# PCGF6 chromatin interactome in human OCI-Ly7 diffuse large B-cell lymphoma cells

PCGF6 organises ncPRC1.6, a Polycomb variant that combines a RING1/RNF2 ligase with the DNA-binding proteins MGA, MAX and E2F6 and with L3MBTL2. In this experiment, DMSO-treated OCI-Ly7 germinal-centre lymphoma cells were formaldehyde-crosslinked and their chromatin immunoprecipitated with an anti-PCGF6 antibody (RIME). Enrichment is measured against a matched rabbit IgG pull-down.

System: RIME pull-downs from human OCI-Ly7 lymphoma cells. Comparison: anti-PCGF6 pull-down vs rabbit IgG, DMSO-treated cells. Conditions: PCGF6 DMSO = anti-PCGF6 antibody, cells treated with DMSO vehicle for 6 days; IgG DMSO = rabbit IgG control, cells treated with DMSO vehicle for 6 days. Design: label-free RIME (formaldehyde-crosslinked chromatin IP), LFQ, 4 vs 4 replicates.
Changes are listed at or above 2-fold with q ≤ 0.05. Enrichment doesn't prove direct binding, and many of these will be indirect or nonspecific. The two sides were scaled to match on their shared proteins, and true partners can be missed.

Of 1114 proteins compared, 218 were enriched.

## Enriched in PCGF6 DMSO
• PELP1 – Proline-, glutamic acid- and leucine-rich protein 1 — 63x
• RING1 – E3 ubiquitin-protein ligase RING1 — 59x
• CEP131 – Centrosomal protein of 131 kDa — 57x
• RNASEH2A – Ribonuclease H2 subunit A — 53x
• BRD4 – Bromodomain-containing protein 4 — 30x
• WDR18 – WD repeat-containing protein 18 — 23x
• PCM1 – Pericentriolar material 1 protein — 19x
• BCLAF1 – Bcl-2-associated transcription factor 1 — 11x
• RBM6 – RNA-binding protein 6 — 11x
• PRRC2A – Protein PRRC2A — 10x
• THRAP3 – Thyroid hormone receptor-associated protein 3 — 9.9x
• POLR2A – DNA-directed RNA polymerase II subunit RPB1 — 9.7x
• RBM17 – Splicing factor 45 — 9.5x
• SART1 – U4/U6.U5 tri-snRNP-associated protein 1 — 8x
• GTF2F1 – General transcription factor IIF subunit 1 — 7.2x
• SYMPK – Symplekin — 7.2x
• AKAP8L – A-kinase anchor protein 8-like — 7.2x
• SRRM1 – Serine/arginine repetitive matrix protein 1 — 7x
• RBM27 – RNA-binding protein 27 — 6.8x
• CHERP – Calcium homeostasis endoplasmic reticulum protein — 6.7x
• RNF40 – E3 ubiquitin-protein ligase BRE1B — 6.2x
• RBM5 – RNA-binding protein 5 — 6.1x
• ZC3H14 – Zinc finger CCCH domain-containing protein 14 — 5.9x
• RNF20 – E3 ubiquitin-protein ligase BRE1A — 5.9x
• NKRF – NF-kappa-B-repressing factor — 5.7x
• ZNF326 – DBIRD complex subunit ZNF326 — 5.7x
• CDK11B/CDK11A – Cyclin-dependent kinase 11B — 5.6x
• AKAP8 – A-kinase anchor protein 8 — 5.4x
• MAP4 – Microtubule-associated protein 4 — 5.3x
• FIP1L1 – Pre-mRNA 3'-end-processing factor FIP1 — 5.3x
• CSTF2 – Cleavage stimulation factor subunit 2 — 5.1x
• CPSF1 – Cleavage and polyadenylation specificity factor subunit 1 — 5x
• RBM26 – RNA-binding protein 26 — 4.9x
• PML – Protein PML — 4.8x
• PABPN1 – Polyadenylate-binding protein 2 — 4.7x
• RSRC2 – Arginine/serine-rich coiled-coil protein 2 — 4.7x
• PRPF38B – Pre-mRNA-splicing factor 38B — 4.6x
• SON – Protein SON — 4.6x
• WDR33 – pre-mRNA 3' end processing protein WDR33 — 4.6x
• ZC3H18 – Zinc finger CCCH domain-containing protein 18 — 4.5x
• NUP214 – Nuclear pore complex protein Nup214 — 4.5x
• SUMO1/SUMO1P1 – Small ubiquitin-related modifier 1 — 4.4x
• PPHLN1 – Periphilin-1 — 4.4x
• ACIN1 – Apoptotic chromatin condensation inducer in the nucleus — 4.2x
• DDX42 – ATP-dependent RNA helicase DDX42 — 4.2x
• ERH – Enhancer of rudimentary homolog — 3.9x
• YLPM1 – YLP motif-containing protein 1 — 3.9x
• ZNF638 – Zinc finger protein 638 — 3.9x
• RBBP6 – E3 ubiquitin-protein ligase RBBP6 — 3.8x
• PCF11 – Pre-mRNA cleavage complex 2 protein Pcf11 — 3.7x
• SMARCC2 – SWI/SNF complex subunit SMARCC2 — 3.7x
• SMARCA4 – SWI/SNF-related matrix-associated actin-dependent regulator of chromatin subfamily A member 4 — 3.7x
• CCAR2 – Cell cycle and apoptosis regulator protein 2 — 3.6x
• U2SURP – U2 snRNP-associated SURP motif-containing protein — 3.5x
• BOP1 – Ribosome biogenesis protein BOP1 — 3.5x
• HDAC1 – Histone deacetylase 1 — 3.4x
• HCFC1 – Host cell factor 1 — 3.4x
• CPSF2 – Cleavage and polyadenylation specificity factor subunit 2 — 3.4x
• UHRF1 – E3 ubiquitin-protein ligase UHRF1 — 3.3x
• RBM15 – RNA-binding protein 15 — 3.3x
• PRP4K – Serine/threonine-protein kinase PRP4 homolog — 3.3x
• MFAP1 – Microfibrillar-associated protein 1 — 3.2x
• POLR2B – DNA-directed RNA polymerase II subunit RPB2 — 3.2x
• GATAD2A – Transcriptional repressor p66-alpha — 3.2x
• RBM10 – RNA-binding protein 10 — 3.2x
• RBM22 – Pre-mRNA-splicing factor RBM22 — 3.2x
• DOCK8 – Dedicator of cytokinesis protein 8 — 3.1x
• CPSF6 – Cleavage and polyadenylation specificity factor subunit 6 — 3.1x
• GTPBP4 – GTP-binding protein 4 — 3.1x
• RASAL3 – RAS protein activator like-3 — 3.1x
• HNRNPK – Heterogeneous nuclear ribonucleoprotein K — 3.1x
• BCAS2 – Pre-mRNA-splicing factor SPF27 — 3x
• HNRNPH2 – Heterogeneous nuclear ribonucleoprotein H2 — 2.9x
• RPA1 – Replication protein A 70 kDa DNA-binding subunit — 2.9x
• ZCCHC8 – Zinc finger CCHC domain-containing protein 8 — 2.9x
• MTA3 – Metastasis-associated protein MTA3 — 2.9x
• KHDRBS1 – KH domain-containing, RNA-binding, signal transduction-associated protein 1 — 2.9x
• CBX3 – Chromobox protein homolog 3 — 2.9x
• IK – Protein Red — 2.9x
• PNN – Pinin — 2.9x
• GTF2I – General transcription factor II-I — 2.8x
• GRAP/GRAPL – GRB2-related adapter protein — 2.8x
• CTNNBL1 – Beta-catenin-like protein 1 — 2.8x
• RNPS1 – RNA-binding protein with serine-rich domain 1 — 2.8x
• XRN2 – 5'-3' exoribonuclease 2 — 2.8x
• SAP18 – Histone deacetylase complex subunit SAP18 — 2.8x
• FRA10AC1 – Protein FRA10AC1 — 2.8x
• RBM25 – RNA-binding protein 25 — 2.7x
• TCEA1 – Transcription elongation factor A protein 1 — 2.6x
• TCOF1 – Treacle protein — 2.6x
• CHD4 – Chromodomain-helicase-DNA-binding protein 4 — 2.5x
• HNRNPH3 – Heterogeneous nuclear ribonucleoprotein H3 — 2.5x
• WBP11 – WW domain-binding protein 11 — 2.5x
• TRIM28 – Transcription intermediary factor 1-beta — 2.5x
• PRMT1 – Protein arginine N-methyltransferase 1 — 2.5x
• SUPT5H – Transcription elongation factor SPT5 — 2.5x
• EIF3A – Eukaryotic translation initiation factor 3 subunit A — 2.5x
• DIS3 – Exosome complex exonuclease RRP44 — 2.5x
• RALY – RNA-binding protein Raly — 2.5x
• HNRNPUL2 – Heterogeneous nuclear ribonucleoprotein U-like protein 2 — 2.5x
• PLRG1 – Pleiotropic regulator 1 — 2.5x
• TCERG1 – Transcription elongation regulator 1 — 2.5x
• EIF3B – Eukaryotic translation initiation factor 3 subunit B — 2.4x
• SNRPA1 – U2 small nuclear ribonucleoprotein A' — 2.4x
• PCNP – PEST proteolytic signal-containing nuclear protein — 2.4x
• UBTF – Nucleolar transcription factor 1 — 2.4x
• HNRNPU – Heterogeneous nuclear ribonucleoprotein U — 2.3x
• RECQL5 – ATP-dependent DNA helicase Q5 — 2.3x
• CPSF3 – Cleavage and polyadenylation specificity factor subunit 3 — 2.3x
• RBM8A – RNA-binding protein 8A — 2.3x
• SMU1 – WD40 repeat-containing protein SMU1 — 2.3x
• U2AF2 – Splicing factor U2AF 65 kDa subunit — 2.3x
• KHSRP – Far upstream element-binding protein 2 — 2.2x
• HMCES – Abasic site processing protein HMCES — 2.2x
• DDX46 – Probable ATP-dependent RNA helicase DDX46 — 2.2x
• RBM39 – RNA-binding protein 39 — 2.2x
• MAGOHB – Protein mago nashi homolog 2 — 2.2x
• PRPF38A – Pre-mRNA-splicing factor 38A — 2.2x
• EIF3I – Eukaryotic translation initiation factor 3 subunit I — 2.2x
• MBNL1 – Muscleblind-like protein 1 — 2.2x
• CIRBP – Cold-inducible RNA-binding protein — 2.2x
• KIF4A – Chromosome-associated kinesin KIF4A — 2.2x
• XAB2 – Pre-mRNA-splicing factor SYF1 — 2.2x
• NUDT21 – Cleavage and polyadenylation specificity factor subunit 5 — 2.2x
• LUC7L2 – Putative RNA-binding protein Luc7-like 2 — 2.2x
• PQBP1 – Polyglutamine-binding protein 1 — 2.2x
• U2AF1 – Splicing factor U2AF 35 kDa subunit — 2.2x
• SF3B2 – Splicing factor 3B subunit 2 — 2.2x
• GATAD2B – Transcriptional repressor p66-beta — 2.2x
• HNRNPA0 – Heterogeneous nuclear ribonucleoprotein A0 — 2.1x
• FUBP1 – Far upstream element-binding protein 1 — 2.1x
• LUC7L3 – Luc7-like protein 3 — 2.1x
• SF1 – Splicing factor 1 — 2.1x
• MEF2B – Myocyte-specific enhancer factor 2B — 2.1x
• SNW1 – SNW domain-containing protein 1 — 2.1x
• SRRM2 – Serine/arginine repetitive matrix protein 2 — 2.1x
• SRSF11 – Serine/arginine-rich splicing factor 11 — 2.1x
• MTREX – Exosome RNA helicase MTR4 — 2.1x
• XPO5 – Exportin-5 — 2.1x
• SF3B1 – Splicing factor 3B subunit 1 — 2.1x
• NAMPT – Nicotinamide phosphoribosyltransferase — 2.1x
• MTA2 – Metastasis-associated protein MTA2 — 2.1x
• CDC5L – Cell division cycle 5-like protein — 2.1x
• SMCHD1 – Structural maintenance of chromosomes flexible hinge domain-containing protein 1 — 2.1x
• PSPC1 – Paraspeckle component 1 — 2x
• SNRNP40 – U5 small nuclear ribonucleoprotein 40 kDa protein — 2x
• EIF3G – Eukaryotic translation initiation factor 3 subunit G — 2x
• CD2BP2 – CD2 antigen cytoplasmic tail-binding protein 2 — 2x
• IRF4 – Interferon regulatory factor 4 — 2x
• PPIG – Peptidyl-prolyl cis-trans isomerase G — 2x
• PPM1G – Protein phosphatase 1G — 2x
• AQR – RNA helicase aquarius — 2x
• PRPF19 – Pre-mRNA-processing factor 19 — 2x
• FMR1 – Fragile X messenger ribonucleoprotein 1 — 2x
• POLR2E – DNA-directed RNA polymerases I, II, and III subunit RPABC1 — 2x
• NONO – Non-POU domain-containing octamer-binding protein — 2x
• DDX17 – Probable ATP-dependent RNA helicase DDX17 — 2x
• PRPF31 – U4/U6 small nuclear ribonucleoprotein Prp31 — 2x

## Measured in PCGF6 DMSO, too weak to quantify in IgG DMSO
• PCGF6 – Polycomb group RING finger protein 6 — 4/4 replicates
• MGA – MAX gene-associated protein — 4/4 replicates
• WDR5 – WD repeat-containing protein 5 — 4/4 replicates
• L3MBTL2 – Lethal(3)malignant brain tumor-like protein 2 — 4/4 replicates
• TP53BP1 – TP53-binding protein 1 — 4/4 replicates
• SNRPA – U1 small nuclear ribonucleoprotein A — 4/4 replicates
• SNRPC – U1 small nuclear ribonucleoprotein C — 4/4 replicates
• KCTD20 – BTB/POZ domain-containing protein KCTD20 — 4/4 replicates
• MORC2 – ATPase MORC2 — 4/4 replicates
• NOL9 – Polynucleotide 5'-hydroxyl-kinase NOL9 — 4/4 replicates
• LAS1L – Ribosomal biogenesis protein LAS1L — 4/4 replicates
• MAX – Protein max — 4/4 replicates
• KDM5C – Lysine-specific demethylase 5C — 4/4 replicates
• E2F6 – Transcription factor E2F6 — 4/4 replicates
• TEX10 – Testis-expressed protein 10 — 4/4 replicates
• NOSIP – Nitric oxide synthase-interacting protein — 4/4 replicates
• GTF2E1 – General transcription factor IIE subunit 1 — 4/4 replicates
• RERE – Arginine-glutamic acid dipeptide repeats protein — 4/4 replicates
• LRCH4 – Leucine-rich repeat and calponin homology domain-containing protein 4 — 4/4 replicates
• RNF2 – E3 ubiquitin-protein ligase RING2 — 4/4 replicates
• SUGP2 – SURP and G-patch domain-containing protein 2 — 4/4 replicates
• NKAP – NF-kappa-B-activating protein — 4/4 replicates
• BCR – Breakpoint cluster region protein — 4/4 replicates
• SLC4A1AP – Kanadaptin — 4/4 replicates
• TP53 – Cellular tumor antigen p53 — 4/4 replicates
• MBIP – MAP3K12-binding inhibitory protein 1 — 4/4 replicates
• ZMYND8 – MYND-type zinc finger-containing chromatin reader ZMYND8 — 4/4 replicates
• KDM5D – Lysine-specific demethylase 5D — 4/4 replicates
• BRD2 – Bromodomain-containing protein 2 — 4/4 replicates
• PATZ1 – POZ-, AT hook-, and zinc finger-containing protein 1 — 4/4 replicates
• N4BP3 – NEDD4-binding protein 3 — 4/4 replicates
• KIF13B – Kinesin-like protein KIF13B — 4/4 replicates
• MAP1A – Microtubule-associated protein 1A — 4/4 replicates
• SMNDC1 – Survival of motor neuron-related-splicing factor 30 — 4/4 replicates
• MED1 – Mediator of RNA polymerase II transcription subunit 1 — 4/4 replicates
• PON1 – Serum paraoxonase/arylesterase 1 — 4/4 replicates
• RANBP3 – Ran-binding protein 3 — 4/4 replicates
• HTATSF1 – 17S U2 SnRNP complex component HTATSF1 — 4/4 replicates
• RBBP5 – Retinoblastoma-binding protein 5 — 4/4 replicates
• GTF2B – Transcription initiation factor IIB — 4/4 replicates
• MAP7D1 – MAP7 domain-containing protein 1 — 4/4 replicates
• CHAMP1 – Chromosome alignment-maintaining phosphoprotein 1 — 4/4 replicates
• KAT8 – Histone acetyltransferase KAT8 — 4/4 replicates
• HIRA – Protein HIRA — 4/4 replicates
• RIF1 – Telomere-associated protein RIF1 — 4/4 replicates
• PPIL2 – RING-type E3 ubiquitin-protein ligase PPIL2 — 4/4 replicates
• EMG1 – Ribosomal RNA small subunit methyltransferase NEP1 — 4/4 replicates
• PSMD10 – 26S proteasome non-ATPase regulatory subunit 10 — 4/4 replicates
• RTF2 – Replication termination factor 2 — 4/4 replicates
• RFXAP – Regulatory factor X-associated protein — 4/4 replicates
• SHKBP1 – SH3KBP1-binding protein 1 — 4/4 replicates
• BUD13 – BUD13 homolog — 4/4 replicates
• DDX50 – ATP-dependent RNA helicase DDX50 — 4/4 replicates
• SUPT6H – Transcription elongation factor SPT6 — 4/4 replicates
• DCAF13 – DDB1- and CUL4-associated factor 13 — 4/4 replicates
• USP39 – Ubiquitin carboxyl-terminal hydrolase 39 — 4/4 replicates
• NACC1 – Nucleus accumbens-associated protein 1 — 4/4 replicates
• ATF7IP – Activating transcription factor 7-interacting protein 1 — 4/4 replicates
• CSNK2A1/CSNK2A3 – Casein kinase II subunit alpha — 4/4 replicates
• YEATS2 – YEATS domain-containing protein 2 — 4/4 replicates

The bait is accompanied by MGA, MAX, L3MBTL2, WDR5 and RING1, the recognised building blocks of ncPRC1.6. Many transcription and splicing factors (POLR2A, GTF2F1, THRAP3, BCLAF1, SRRM1) are also enriched, consistent with crosslinking capturing proteins near active chromatin rather than only direct partners.